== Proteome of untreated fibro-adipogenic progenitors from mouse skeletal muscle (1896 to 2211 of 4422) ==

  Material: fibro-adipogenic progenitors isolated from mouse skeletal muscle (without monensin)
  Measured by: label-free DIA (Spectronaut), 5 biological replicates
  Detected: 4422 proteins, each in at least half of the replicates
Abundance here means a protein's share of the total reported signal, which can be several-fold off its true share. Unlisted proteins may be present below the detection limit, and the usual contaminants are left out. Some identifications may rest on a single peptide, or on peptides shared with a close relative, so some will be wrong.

1896. Nsg1, Neuronal vesicle trafficking-associated protein 1  84 ppm
1897. Gpd2, Glycerol-3-phosphate dehydrogenase, mitochondrial  84 ppm
1898. Yif1b, Protein YIF1B  84 ppm
1899. Clptm1, Putative lipid scramblase CLPTM1  84 ppm
1900. Lamtor4, Ragulator complex protein LAMTOR4  84 ppm
1901. Htra1, Serine protease HTRA1  84 ppm
1902. Tomm34, Mitochondrial import receptor subunit TOM34  84 ppm
1903. Fbl, rRNA 2'-O-methyltransferase fibrillarin  83 ppm
1904. Dnm2, Dynamin-2  83 ppm
1905. Psph, Phosphoserine phosphatase  83 ppm
1906. Csk, Tyrosine-protein kinase CSK  83 ppm
1907. Mcm4, DNA replication licensing factor MCM4  83 ppm
1908. Wdr82, WD repeat-containing protein 82  83 ppm
1909. Top2b, DNA topoisomerase 2-beta  83 ppm
1910. Slc12a4, Solute carrier family 12 member 4  83 ppm
1911. Ubap1, Ubiquitin-associated protein 1  83 ppm
1912. Apool, MICOS complex subunit Mic27  83 ppm
1913. Nisch, Nischarin  83 ppm
1914. Dctn4, Dynactin subunit 4  83 ppm
1915. Map4k4, Mitogen-activated protein kinase kinase kinase kinase 4  83 ppm
1916. Akr7a2, Aflatoxin B1 aldehyde reductase member 2  83 ppm
1917. Usp8, Ubiquitin carboxyl-terminal hydrolase 8  82 ppm
1918. Agpat1, 1-acyl-sn-glycerol-3-phosphate acyltransferase alpha  82 ppm
1919. Slc44a1, Choline transporter-like protein 1  82 ppm
1920. Cdk1, Cyclin-dependent kinase 1  82 ppm
1921. Glrx5, Glutaredoxin-related protein 5, mitochondrial  82 ppm
1922. Lpcat3, Lysophospholipid acyltransferase 5  82 ppm
1923. Cux1, Protein CASP  82 ppm
1924. Nceh1, Neutral cholesterol ester hydrolase 1  82 ppm
1925. Ttll12, Tubulin--tyrosine ligase-like protein 12  82 ppm
1926. Hip1, Huntingtin-interacting protein 1  82 ppm
1927. Septin10, Septin-10  82 ppm
1928. Steap1, STEAP1 protein  82 ppm
1929. Pura, Transcriptional activator protein Pur-alpha  82 ppm
1930. Lmnb2, Lamin-B2  82 ppm
1931. Akt1, RAC-alpha serine/threonine-protein kinase  82 ppm
1932. Igf2bp3, Insulin-like growth factor 2 mRNA-binding protein 3  82 ppm
1933. Mgat2, Alpha-1,6-mannosyl-glycoprotein 2-beta-N-acetylglucosaminyltransferase  82 ppm
1934. Plat, Tissue-type plasminogen activator  82 ppm
1935. Pex14, Peroxisomal membrane protein PEX14  82 ppm
1936. Tmem256, Transmembrane protein 256  82 ppm
1937. Eci2, Enoyl-CoA delta isomerase 2  81 ppm
1938. Il3ra, Interleukin-3 receptor subunit alpha  81 ppm
1939. Nucb2, Nucleobindin-2  81 ppm
1940. Mapre2, Microtubule-associated protein RP/EB family member 2  81 ppm
1941. Wipf1, WAS/WASL-interacting protein family member 1  81 ppm
1942. Ube2r2, Ubiquitin-conjugating enzyme E2 R2  81 ppm
1943. Gja1, Gap junction alpha-1 protein  81 ppm
1944. Ppme1, Protein phosphatase methylesterase 1  81 ppm
1945. Rigi, Antiviral innate immune response receptor RIG-I  81 ppm
1946. Rras, Ras-related protein R-Ras  80 ppm
1947. Csnk2b, Casein kinase II subunit beta  80 ppm
1948. Cdc16, Cell division cycle protein 16 homolog  80 ppm
1949. Vcan, Versican core protein  80 ppm
1950. Ecpas, Proteasome adapter and scaffold protein ECM29  80 ppm
1951. Plscr3, Phospholipid scramblase 3  80 ppm
1952. Cops5, COP9 signalosome complex subunit 5  80 ppm
1953. Faf2, FAS-associated factor 2  80 ppm
1954. Strn, Striatin  80 ppm
1955. Nle1, Notchless protein homolog 1  80 ppm
1956. Cacybp, Calcyclin-binding protein  80 ppm
1957. Bckdha, 2-oxoisovalerate dehydrogenase subunit alpha, mitochondrial  80 ppm
1958. Arf6, ADP-ribosylation factor 6  80 ppm
1959. Srp9, Signal recognition particle 9 kDa protein  80 ppm
1960. Fkbp5, Peptidyl-prolyl cis-trans isomerase FKBP5  80 ppm
1961. Ktn1, Kinectin  80 ppm
1962. Akt2, RAC-beta serine/threonine-protein kinase  80 ppm
1963. Arl2, ADP-ribosylation factor-like protein 2  79 ppm
1964. Nfs1, Cysteine desulfurase  79 ppm
1965. Far1, Fatty acyl-CoA reductase 1  79 ppm
1966. Sel1l, Protein sel-1 homolog 1  79 ppm
1967. Poglut1, Protein O-glucosyltransferase 1  79 ppm
1968. Adpgk, ADP-dependent glucokinase  79 ppm
1969. Tomm40, Mitochondrial import receptor subunit TOM40 homolog  79 ppm
1970. Prkaa1, 5'-AMP-activated protein kinase catalytic subunit alpha-1  79 ppm
1971. Nufip2, FMR1-interacting protein NUFIP2  79 ppm
1972. Pdcl3, Phosducin-like protein 3  79 ppm
1973. Scrn1, Secernin-1  79 ppm
1974. Letm1, Mitochondrial proton/calcium exchanger protein  79 ppm
1975. Oxsm, 3-oxoacyl-[acyl-carrier-protein] synthase, mitochondrial  79 ppm
1976. Epn2, Epsin-2  78 ppm
1977. Dctn5, Dynactin subunit 5  78 ppm
1978. Ccdc22, Coiled-coil domain-containing protein 22  78 ppm
1979. Cfdp1, Craniofacial development protein 1  78 ppm
1980. Rab5if, GEL complex subunit OPTI  78 ppm
1981. Fndc3b, Fibronectin type III domain-containing protein 3B  78 ppm
1982. Aldoc, Fructose-bisphosphate aldolase C  78 ppm
1983. Utp14a, U3 small nucleolar RNA-associated protein 14 homolog A  78 ppm
1984. Farp1, FERM, ARHGEF and pleckstrin domain-containing protein 1  78 ppm
1985. Rab35, Ras-related protein Rab-35  78 ppm
1986. Agps, Alkyldihydroxyacetonephosphate synthase, peroxisomal  78 ppm
1987. Cpsf6, Cleavage and polyadenylation specificity factor subunit 6  78 ppm
1988. Gnaq, Guanine nucleotide-binding protein G(q) subunit alpha  78 ppm
1989. Stau1, Double-stranded RNA-binding protein Staufen homolog 1  78 ppm
1990. Poglut2, Protein O-glucosyltransferase 2  78 ppm
1991. Sltm, SAFB-like transcription modulator  77 ppm
1992. Hexa, Beta-hexosaminidase subunit alpha  77 ppm
1993. Ppp3r1, Calcineurin subunit B type 1  77 ppm
1994. Sart3, Spliceosome associated factor 3, U4/U6 recycling protein  77 ppm
1995. Eif6, Eukaryotic translation initiation factor 6  77 ppm
1996. Kgd4, Alpha-ketoglutarate dehydrogenase component 4  77 ppm
1997. Oxr1, Oxidation resistance protein 1  77 ppm
1998. Ubxn4, UBX domain-containing protein 4  77 ppm
1999. Pnn, Pinin  77 ppm
2000. Stt3a, Dolichyl-diphosphooligosaccharide--protein glycosyltransferase subunit STT3A  77 ppm
2001. Mta2, Metastasis-associated protein MTA2  77 ppm
2002. Mylk, Myosin light chain kinase, smooth muscle  77 ppm
2003. Stx5, Syntaxin-5  77 ppm
2004. Bpnt2, Golgi-resident adenosine 3',5'-bisphosphate 3'-phosphatase  77 ppm
2005. Cd2ap, CD2-associated protein  77 ppm
2006. Kct2, Keratinocyte-associated transmembrane protein 2  77 ppm
2007. Eif5b, Eukaryotic translation initiation factor 5B  77 ppm
2008. Fgf2, Fibroblast growth factor 2  77 ppm
2009. Ddx19a, ATP-dependent RNA helicase DDX19A  77 ppm
2010. Mix23, Protein MIX23  77 ppm
2011. Nup50, Nuclear pore complex protein Nup50  76 ppm
2012. Plbd2, Putative phospholipase B-like 2  76 ppm
2013. Cd302, CD302 antigen  76 ppm
2014. Ahcyl2, Putative adenosylhomocysteinase 3  76 ppm
2015. Chmp5, Charged multivesicular body protein 5  76 ppm
2016. Myg1, MYG1 exonuclease  76 ppm
2017. Eif2s3y, Eukaryotic translation initiation factor 2 subunit 3, Y-linked  76 ppm
2018. Plin2, Perilipin-2  76 ppm
2019. Nek9, Serine/threonine-protein kinase Nek9  76 ppm
2020. Mrtfb, Myocardin-related transcription factor B  76 ppm
2021. Ndufb7, NADH dehydrogenase [ubiquinone] 1 beta subcomplex subunit 7  76 ppm
2022. Smc3, Structural maintenance of chromosomes protein 3  76 ppm
2023. Mcts1, Malignant T-cell-amplified sequence 1  76 ppm
2024. Memo1, Protein MEMO1  75 ppm
2025. Lypla2, Acyl-protein thioesterase 2  75 ppm
2026. Kif2a, Kinesin-like protein KIF2A  75 ppm
2027. Mrto4, mRNA turnover protein 4 homolog  75 ppm
2028. Notch2, Neurogenic locus notch homolog protein 2  75 ppm
2029. Rbm25, RNA-binding protein 25  75 ppm
2030. Clec2d, C-type lectin domain family 2 member D  75 ppm
2031. Slc38a2, Sodium-coupled neutral amino acid symporter 2  75 ppm
2032. Fah, Fumarylacetoacetase  75 ppm
2033. Rpa2, Replication protein A 32 kDa subunit  75 ppm
2034. Uchl3, Ubiquitin carboxyl-terminal hydrolase isozyme L3  75 ppm
2035. Lgals9, Galectin-9  75 ppm
2036. Setd3, Actin-histidine N-methyltransferase  75 ppm
2037. Hccs, Holocytochrome c-type synthase  75 ppm
2038. Spag9, C-Jun-amino-terminal kinase-interacting protein 4  75 ppm
2039. Hibch, 3-hydroxyisobutyryl-CoA hydrolase, mitochondrial  75 ppm
2040. Ppm1g, Protein phosphatase 1G  75 ppm
2041. Vps26b, Vacuolar protein sorting-associated protein 26B  75 ppm
2042. Rer1, Protein RER1  75 ppm
2043. Prrc2a, Protein PRRC2A  75 ppm
2044. Hnrnpll, Heterogeneous nuclear ribonucleoprotein L-like  75 ppm
2045. Dbt, Lipoamide acyltransferase component of branched-chain alpha-keto acid dehydrogenase complex, mitochondrial  75 ppm
2046. Cul5, Cullin-5  75 ppm
2047. Ccs, Copper chaperone for superoxide dismutase  75 ppm
2048. Hectd1, E3 ubiquitin-protein ligase HECTD1  74 ppm
2049. Gpr176, G-protein coupled receptor 176  74 ppm
2050. Prps1, Ribose-phosphate pyrophosphokinase 1  74 ppm
2051. Ccn3, CCN family member 3  74 ppm
2052. Rrp9, U3 small nucleolar RNA-interacting protein 2  74 ppm
2053. Elp1, Elongator complex protein 1  74 ppm
2054. Nop10, H/ACA ribonucleoprotein complex subunit 3  74 ppm
2055. Cbx1, Chromobox protein homolog 1  74 ppm
2056. Purb, Transcriptional regulator protein Pur-beta  74 ppm
2057. Hacd3, Very-long-chain (3R)-3-hydroxyacyl-CoA dehydratase 3  74 ppm
2058. Ampd3, AMP deaminase 3  74 ppm
2059. Abraxas2, BRISC complex subunit Abraxas 2  74 ppm
2060. Il13ra1, Interleukin-13 receptor subunit alpha-1  74 ppm
2061. Cavin2, Caveolae-associated protein 2  74 ppm
2062. Pcca, Propionyl-CoA carboxylase alpha chain, mitochondrial  74 ppm
2063. Isoc2a, Isochorismatase domain-containing protein 2A  74 ppm
2064. Ptpra, Receptor-type tyrosine-protein phosphatase alpha  74 ppm
2065. Mtarc2, Mitochondrial amidoxime reducing component 2  74 ppm
2066. Myo1d, Unconventional myosin-Id  74 ppm
2067. Ptgr2, Prostaglandin reductase 2  74 ppm
2068. Nradd, Death domain-containing membrane protein NRADD  74 ppm
2069. Cnn1, Calponin-1  74 ppm
2070. Asap1, Arf-GAP with SH3 domain, ANK repeat and PH domain-containing protein 1  74 ppm
2071. Lipa, Lysosomal acid lipase/cholesteryl ester hydrolase  74 ppm
2072. Tgm2, Protein-glutamine gamma-glutamyltransferase 2  74 ppm
2073. Peak1, Inactive tyrosine-protein kinase PEAK1  74 ppm
2074. Pycr3, Pyrroline-5-carboxylate reductase 3  74 ppm
2075. Pygl, Glycogen phosphorylase, liver form  73 ppm
2076. Ppp1r8, Nuclear inhibitor of protein phosphatase 1  73 ppm
2077. Slc4a2, Anion exchange protein 2  73 ppm
2078. Vbp1, Prefoldin subunit 3  73 ppm
2079. Tiprl, TIP41-like protein  73 ppm
2080. Tacc3, Transforming acidic coiled-coil-containing protein 3  73 ppm
2081. Fdxr, NADPH:adrenodoxin oxidoreductase, mitochondrial  73 ppm
2082. Ubxn1, UBX domain-containing protein 1  73 ppm
2083. Mri1, Methylthioribose-1-phosphate isomerase  73 ppm
2084. Uba6, Ubiquitin-like modifier-activating enzyme 6  73 ppm
2085. L3hypdh, Trans-L-3-hydroxyproline dehydratase  73 ppm
2086. Golph3l, Golgi phosphoprotein 3-like  73 ppm
2087. Atp6v1d, V-type proton ATPase subunit D  73 ppm
2088. Ca3, Carbonic anhydrase 3  73 ppm
2089. Fads1, Acyl-CoA (8-3)-desaturase  72 ppm
2090. Mcrip1, Mapk-regulated corepressor-interacting protein 1  72 ppm
2091. Eps15, Epidermal growth factor receptor substrate 15  72 ppm
2092. Emc8, ER membrane protein complex subunit 8  72 ppm
2093. Snw1, SNW domain-containing protein 1  72 ppm
2094. Lclat1, Lysocardiolipin acyltransferase 1  72 ppm
2095. Rnpep, Aminopeptidase B  72 ppm
2096. Rhbdf1, Inactive rhomboid protein 1  72 ppm
2097. Rrs1, Ribosome biogenesis regulatory protein homolog  72 ppm
2098. Gss, Glutathione synthetase  72 ppm
2099. Nktr, NK-tumor recognition protein  72 ppm
2100. Mrps6, Small ribosomal subunit protein bS6m  72 ppm
2101. Crlf1, Cytokine receptor-like factor 1  72 ppm
2102. Nid1, Nidogen-1  72 ppm
2103. Gne, Bifunctional UDP-N-acetylglucosamine 2-epimerase/N-acetylmannosamine kinase  72 ppm
2104. Camk2g, Calcium/calmodulin-dependent protein kinase type II subunit gamma  72 ppm
2105. Sec24a, Protein transport protein Sec24A  72 ppm
2106. Slc16a3, Monocarboxylate transporter 4  72 ppm
2107. Otud4, OTU domain-containing protein 4  72 ppm
2108. Twf2, Twinfilin-2  72 ppm
2109. Dcxr, L-xylulose reductase  71 ppm
2110. Gfm1, Elongation factor G, mitochondrial  71 ppm
2111. Ttc1, Tetratricopeptide repeat protein 1  71 ppm
2112. Top2a, DNA topoisomerase 2-alpha  71 ppm
2113. Xpo1, Exportin-1  71 ppm
2114. Ado, 2-aminoethanethiol dioxygenase  71 ppm
2115. H3c2, Histone H3.2  71 ppm
2116. Cab39, Calcium-binding protein 39  71 ppm
2117. Kctd12, BTB/POZ domain-containing protein KCTD12  71 ppm
2118. Tns3, Tensin-3  71 ppm
2119. Spg21, Maspardin  71 ppm
2120. Vkorc1l1, Vitamin K epoxide reductase complex subunit 1-like protein 1  71 ppm
2121. Golga2, Golgin subfamily A member 2  71 ppm
2122. Spart, Spartin  71 ppm
2123. Irf3, Interferon regulatory factor 3  71 ppm
2124. Abhd14b, Putative protein-lysine deacylase ABHD14B  71 ppm
2125. Rbm17, Splicing factor 45  71 ppm
2126. Ppp2r1b, Serine/threonine-protein phosphatase 2A 65 kDa regulatory subunit A beta isoform  71 ppm
2127. Neo1, Neogenin  71 ppm
2128. Nudt5, ADP-sugar pyrophosphatase  71 ppm
2129. Fip1l1, Pre-mRNA 3'-end-processing factor FIP1  70 ppm
2130. Tomm20, Mitochondrial import receptor subunit TOM20 homolog  70 ppm
2131. Ifi204, Interferon-activable protein 204  70 ppm
2132. Snx18, Sorting nexin-18  70 ppm
2133. Xrn2, 5'-3' exoribonuclease 2  70 ppm
2134. Ube2d3, Ubiquitin-conjugating enzyme E2 D3  70 ppm
2135. Mtch1, Mitochondrial carrier homolog 1  70 ppm
2136. Mlkl, Mixed lineage kinase domain-like protein  70 ppm
2137. Sf3b5, Splicing factor 3B subunit 5  70 ppm
2138. Higd1a, HIG1 domain family member 1A, mitochondrial  70 ppm
2139. Mdp1, Magnesium-dependent phosphatase 1  70 ppm
2140. Srsf1, Serine/arginine-rich splicing factor 1  70 ppm
2141. Bola3, BolA-like protein 3  70 ppm
2142. Hmgcl, Hydroxymethylglutaryl-CoA lyase, mitochondrial  70 ppm
2143. Tppp3, Tubulin polymerization-promoting protein family member 3  70 ppm
2144. Wasl, Actin nucleation-promoting factor WASL  70 ppm
2145. Tgfbr1, TGF-beta receptor type-1  70 ppm
2146. Lsm5, U6 snRNA-associated Sm-like protein LSm5  69 ppm
2147. Thbd, Thrombomodulin  69 ppm
2148. Tcof1, Treacle protein  69 ppm
2149. Mthfd2, Bifunctional methylenetetrahydrofolate dehydrogenase/cyclohydrolase, mitochondrial  69 ppm
2150. Nherf1, Na(+)/H(+) exchange regulatory cofactor NHE-RF1  69 ppm
2151. Cstf2, Cleavage stimulation factor subunit 2  69 ppm
2152. Gnb4, Guanine nucleotide-binding protein subunit beta-4  69 ppm
2153. Procr, Endothelial protein C receptor  69 ppm
2154. Glb1, Beta-galactosidase  69 ppm
2155. Rbbp7, Histone-binding protein RBBP7  69 ppm
2156. Nrp2, Neuropilin-2  69 ppm
2157. Eif2ak2, Interferon-induced, double-stranded RNA-activated protein kinase  69 ppm
2158. Mob4, MOB-like protein phocein  69 ppm
2159. Cnot1, CCR4-NOT transcription complex subunit 1  69 ppm
2160. Isyna1, Inositol-3-phosphate synthase 1  69 ppm
2161. Rnf14, E3 ubiquitin-protein ligase RNF14  69 ppm
2162. Psme3ip1, PSME3-interacting protein  69 ppm
2163. Csnk2a1, Casein kinase II subunit alpha  69 ppm
2164. Fst, Follistatin  69 ppm
2165. Ppa2, Inorganic pyrophosphatase 2, mitochondrial  68 ppm
2166. Macroh2a2, Core histone macro-H2A.2  68 ppm
2167. Galm, Galactose mutarotase  68 ppm
2168. Emilin2, EMILIN-2  68 ppm
2169. Cpped1, Serine/threonine-protein phosphatase CPPED1  68 ppm
2170. Gbe1, 1,4-alpha-glucan-branching enzyme  68 ppm
2171. Cdk4, Cyclin-dependent kinase 4  68 ppm
2172. Ndufs8, NADH dehydrogenase [ubiquinone] iron-sulfur protein 8, mitochondrial  68 ppm
2173. Nfu1, NFU1 iron-sulfur cluster scaffold homolog, mitochondrial  68 ppm
2174. Prkg2, cGMP-dependent protein kinase 2  68 ppm
2175. Vps4b, Vacuolar protein sorting-associated protein 4B  68 ppm
2176. Vps33a, Vacuolar protein sorting-associated protein 33A  68 ppm
2177. Wbp11, WW domain-binding protein 11  68 ppm
2178. Il4r, Interleukin-4 receptor subunit alpha  68 ppm
2179. Cep55, Centrosomal protein of 55 kDa  68 ppm
2180. Gbp2, Guanylate-binding protein 2  67 ppm
2181. Gla, Alpha-galactosidase A  67 ppm
2182. Ptgfrn, Prostaglandin F2 receptor negative regulator  67 ppm
2183. Dlk1, Protein delta homolog 1  67 ppm
2184. Sdf2, Stromal cell-derived factor 2  67 ppm
2185. Gar1, H/ACA ribonucleoprotein complex subunit 1  67 ppm
2186. Aldh1a2, Retinal dehydrogenase 2  67 ppm
2187. Lrrn4cl, LRRN4 C-terminal-like protein  67 ppm
2188. Srrm1, Serine/arginine repetitive matrix protein 1  67 ppm
2189. Eipr1, EARP and GARP complex-interacting protein 1  67 ppm
2190. Ahcyl1, S-adenosylhomocysteine hydrolase-like protein 1  67 ppm
2191. Naga, Alpha-N-acetylgalactosaminidase  67 ppm
2192. Clybl, Citramalyl-CoA lyase, mitochondrial  67 ppm
2193. Tapbp, Tapasin  67 ppm
2194. Nup35, Nucleoporin NUP35  67 ppm
2195. Bcat2, Branched-chain-amino-acid aminotransferase, mitochondrial  67 ppm
2196. Golga5, Golgin subfamily A member 5  67 ppm
2197. Cert1, Ceramide transfer protein  67 ppm
2198. Ccar1, Cell division cycle and apoptosis regulator protein 1  67 ppm
2199. Cog1, Conserved oligomeric Golgi complex subunit 1  67 ppm
2200. Acsf2, Medium-chain acyl-CoA ligase ACSF2, mitochondrial  67 ppm
2201. Sec61a1, Protein transport protein Sec61 subunit alpha isoform 1  66 ppm
2202. Ppp1r9b, Neurabin-2  66 ppm
2203. Cisd1, CDGSH iron-sulfur domain-containing protein 1  66 ppm
2204. Cul3, Cullin-3  66 ppm
2205. Pygm, Glycogen phosphorylase, muscle form  66 ppm
2206. Eif2b2, Translation initiation factor eIF2B subunit beta  66 ppm
2207. Ptk7, Inactive tyrosine-protein kinase 7  66 ppm
2208. Adamts4, A disintegrin and metalloproteinase with thrombospondin motifs 4  66 ppm
2209. Dnajc2, DnaJ homolog subfamily C member 2  66 ppm
2210. Shc1, SHC-transforming protein 1  66 ppm
2211. Ankrd17, Ankyrin repeat domain-containing protein 17  66 ppm